## Proteins co-purifying with the HA-tagged long isoform of PRRC2B from human HEK293T cells, compared with an HA-mCherry control

PRRC2B is a large, intrinsically disordered RNA-binding protein that takes part in translation initiation. Alternative splicing gives a major long isoform and a minor short one, and only the long isoform carries an arginine/glycine-rich region. Here the HA-tagged long isoform was transiently expressed in HEK293T cells and pulled down with anti-HA beads. Pull-downs of HA-tagged mCherry, which should have no specific partners, served as the background control.

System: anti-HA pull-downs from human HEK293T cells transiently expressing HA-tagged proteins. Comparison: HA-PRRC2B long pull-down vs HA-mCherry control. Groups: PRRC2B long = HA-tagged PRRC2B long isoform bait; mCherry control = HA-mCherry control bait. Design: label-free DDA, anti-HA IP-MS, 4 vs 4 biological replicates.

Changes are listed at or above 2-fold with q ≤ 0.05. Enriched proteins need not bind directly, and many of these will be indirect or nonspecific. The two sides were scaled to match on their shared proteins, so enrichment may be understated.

Of 924 proteins compared, 150 were enriched.

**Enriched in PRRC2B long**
- EIF4G2 [P78344] — 950x, 4/4 agree
- EIF3E [P60228] — 310x, 4/4 agree
- EIF3M [Q7L2H7] — 280x, 4/4 agree
- PRRC2B [Q5JSZ5] — 270x, 4/4 agree
- EIF3A [Q14152] — 230x, 4/4 agree
- EIF3C/EIF3CL [Q99613] — 230x, 4/4 agree
- EIF3J [O75822] — 190x, 4/4 agree
- EIF3H [O15372] — 120x, 4/4 agree
- EIF1/EIF1B [P41567] — 120x, 4/4 agree
- EIF3B [P55884] — 110x, 4/4 agree
- EIF3L [Q9Y262] — 98x, 4/4 agree
- USP9X [Q93008] — 83x, 4/4 agree
- EIF3K [Q9UBQ5] — 79x, 4/4 agree
- EIF3G [O75821] — 76x, 4/4 agree
- EIF3F [O00303] — 69x, 4/4 agree
- EIF3I [Q13347] — 69x, 4/4 agree
- EIF2S2 [P20042] — 65x, 4/4 agree
- EIF3D [O15371] — 62x, 4/4 agree
- ASCC3 [Q8N3C0] — 56x, 4/4 agree
- FBXW11 [Q9UKB1] — 41x, 4/4 agree
- EIF2S1 [P05198] — 37x, 4/4 agree
- EIF2S3/EIF2S3B [P41091] — 33x, 4/4 agree
- FXR1 [P51114] — 29x, 4/4 agree
- FAM98A [Q8NCA5] — 26x, 4/4 agree
- RPS8 [P62241] — 17x, 4/4 agree
- RPS27A/UBB/UBC [P62979] — 17x, 4/4 agree
- LARP4 [Q71RC2] — 15x, 4/4 agree
- RPS29 [P62273] — 14x, 4/4 agree
- RPSA [P08865] — 14x, 4/4 agree
- FXR2 [P51116] — 12x, 4/4 agree
- DHX36 [Q9H2U1] — 12x, 4/4 agree
- DDX1 [Q92499] — 11x, 4/4 agree
- RPS16 [P62249] — 11x, 4/4 agree
- RPS3A [P61247] — 11x, 4/4 agree
- C1QBP [Q07021] — 11x, 4/4 agree
- PTCD3 [Q96EY7] — 11x, 4/4 agree
- RPS26/RPS26P11 [P62854] — 11x, 4/4 agree
- ABCE1 [P61221] — 10x, 4/4 agree
- RPS24 [P62847] — 10x, 4/4 agree
- RACK1 [P63244] — 10x, 4/4 agree
- RPS3 [P23396] — 9.9x, 4/4 agree
- RPS2 [P15880] — 9.9x, 4/4 agree
- RPS25 [P62851] — 9.8x, 4/4 agree
- RPS12 [P25398] — 9.8x, 4/4 agree
- FAU [P62861] — 9.7x, 4/4 agree
- RPS15 [P62841] — 9.6x, 4/4 agree
- RPS17 [P08708] — 9.4x, 4/4 agree
- RPS21 [P63220] — 9.3x, 4/4 agree
- RPS14 [P62263] — 9x, 4/4 agree
- RPS19 [P39019] — 8.8x, 4/4 agree
- RTCB [Q9Y3I0] — 8.8x, 4/4 agree
- RPS9 [P46781] — 8.7x, 4/4 agree
- RPS20 [P60866] — 8.7x, 4/4 agree
- FMR1 [Q06787] — 8.7x, 4/4 agree
- RPS13 [P62277] — 8.3x, 4/4 agree
- RPS11 [P62280] — 8.1x, 4/4 agree
- RPS5 [P46782] — 7.9x, 4/4 agree
- RPS28 [P62857] — 7.8x, 4/4 agree
- RPS18 [P62269] — 7.8x, 4/4 agree
- RTRAF [Q9Y224] — 7.7x, 4/4 agree
- RPS4X [P62701] — 7.7x, 4/4 agree
- RPS7 [P62081] — 7.5x, 4/4 agree
- GNL3 [Q9BVP2] — 7.5x, 4/4 agree
- RPS15A [P62244] — 7.1x, 4/4 agree
- EIF4B [P23588] — 6.7x, 4/4 agree
- PRMT1 [Q99873] — 6.1x, 4/4 agree
- EIF1AX/EIF1AY [P47813] — 6.1x, 4/4 agree
- RPS23 [P62266] — 6x, 4/4 agree
- RPS6 [P62753] — 5.9x, 4/4 agree
- G3BP2 [Q9UN86] — 5.8x, 4/4 agree
- PRMT5 [O14744] — 5.5x, 4/4 agree
- EIF4G1 [Q04637] — 5.5x, 4/4 agree
- PRRC2C [Q9Y520] — 5.4x, 4/4 agree
- RPS10 [P46783] — 5.4x, 4/4 agree
- SQSTM1 [Q13501] — 5.3x, 4/4 agree
- RPL39P5/RPL39 [Q59GN2] — 5.2x, 4/4 agree
- TSR1 [Q2NL82] — 5.2x, 4/4 agree
- G3BP1 [Q13283] — 5.2x, 4/4 agree
- SKP1 [P63208] — 5.1x, 4/4 agree
- MRPS25 [P82663] — 5.1x, 4/4 agree
- EIF4E [P06730] — 4.7x, 4/4 agree
- POLDIP2 [Q9Y2S7] — 4.4x, 4/4 agree
- PRKRA [O75569] — 4.4x, 4/4 agree
- RPS27 [P42677] — 4.4x, 4/4 agree
- MRPS9 [P82933] — 4.3x, 4/4 agree
- MRPS18B [Q9Y676] — 4.3x, 4/4 agree
- MRPS2 [Q9Y399] — 4.2x, 4/4 agree
- MRPS34 [P82930] — 4.1x, 4/4 agree
- MRPS21 [P82921] — 4x, 4/4 agree
- ZCCHC3 [Q9NUD5] — 4x, 4/4 agree
- EIF4A1 [P60842] — 4x, 4/4 agree
- WDR6 [Q9NNW5] — 3.9x, 4/4 agree
- PLOD1 [Q02809] — 3.6x, 4/4 agree
- RPL27A [P46776] — 3.4x, 4/4 agree
- WDR77 [Q9BQA1] — 3.4x, 4/4 agree
- RPL32 [P62910] — 3.4x, 4/4 agree
- DAP3 [P51398] — 3.4x, 4/4 agree
- MRPS26 [Q9BYN8] — 3.3x, 4/4 agree
- RPL24 [P83731] — 3.3x, 4/4 agree
- MRPS27 [Q92552] — 3.3x, 4/4 agree
- FAM120A [Q9NZB2] — 3.2x, 4/4 agree
- PABPC1 [P11940] — 3.2x, 4/4 agree
- PABPC4 [Q13310] — 3.1x, 4/4 agree
- RPL17 [P18621] — 3.1x, 4/4 agree
- MRPS22 [P82650] — 3x, 4/4 agree
- DHX30 [Q7L2E3] — 2.9x, 4/4 agree
- IGF2BP3 [O00425] — 2.9x, 4/4 agree
- IGF2BP2 [Q9Y6M1] — 2.9x, 4/4 agree
- RPL4 [P36578] — 2.8x, 4/4 agree
- RPL7A [P62424] — 2.8x, 4/4 agree
- RPL23A [P62750] — 2.8x, 4/4 agree
- MOV10 [Q9HCE1] — 2.8x, 4/4 agree
- ATXN2 [Q99700] — 2.7x, 4/4 agree
- ATXN2L [Q8WWM7] — 2.7x, 4/4 agree
- MRPS16 [Q9Y3D3] — 2.5x, 4/4 agree
- FIP1L1 [Q6UN15] — 2.5x, 4/4 agree
- CSNK2A1/CSNK2A3 [P68400] — 2.5x, 4/4 agree
- LARP1 [Q6PKG0] — 2.5x, 4/4 agree
- RPL29 [P47914] — 2.4x, 4/4 agree
- UPF1 [Q92900] — 2.4x, 4/4 agree
- IGF2BP1 [Q9NZI8] — 2.4x, 4/4 agree
- RPL6 [Q02878] — 2.4x, 4/4 agree
- RPL14 [P50914] — 2.3x, 4/4 agree
- RPL31 [P62899] — 2.3x, 4/4 agree
- MRPS7 [Q9Y2R9] — 2.2x, 4/4 agree
- RPL15 [P61313] — 2.2x, 4/4 agree
- STAU1 [O95793] — 2.2x, 4/4 agree

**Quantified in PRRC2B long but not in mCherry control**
- DHX29 [Q7Z478] — 4/4 replicates
- ASCC2 [Q9H1I8] — 4/4 replicates
- BTRC [Q9Y297] — 4/4 replicates
- SDC2 [P34741] — 4/4 replicates
- YTHDF1 [Q9BYJ9] — 4/4 replicates
- ASCC1 [Q8N9N2] — 4/4 replicates
- ZNF746 [Q6NUN9] — 4/4 replicates
- PYCR3 [Q53H96] — 4/4 replicates
- PDCD4 [Q53EL6] — 4/4 replicates
- YTHDF3 [Q7Z739] — 4/4 replicates
- RANBP9 [Q96S59] — 4/4 replicates
- TRIP4 [Q15650] — 4/4 replicates
- MAEA [Q7L5Y9] — 4/4 replicates
- YPEL5 [P62699] — 4/4 replicates
- RANBP10 [Q6VN20] — 4/4 replicates
- AP2A1 [O95782] — 4/4 replicates
- NFX1 [Q12986] — 4/4 replicates
- UPF3B [Q9BZI7] — 4/4 replicates
- FBXW4 [P57775] — 4/4 replicates
- MSI2 [Q96DH6] — 4/4 replicates
- MRPS6 [P82932] — 4/4 replicates
- UTP18 [Q9Y5J1] — 4/4 replicates
- RBM42 [Q9BTD8] — 4/4 replicates

Many of the enriched proteins belong to the translation initiation machinery: every eIF3 subunit, the three eIF2 subunits, eIF1 and several small ribosomal subunit proteins, which are components of the 43S pre-initiation complex, together with eIF4G2 (DAP5). Other co-purifying groups include the ASC-1 complex (ASCC1, ASCC2, ASCC3, TRIP4), the SCF β-TrCP substrate adaptors BTRC and FBXW11, and the CTLH E3 ligase components RANBP9 and MAEA. The bait was overexpressed, and proteins not detected in the control have fold values that rest on imputed background.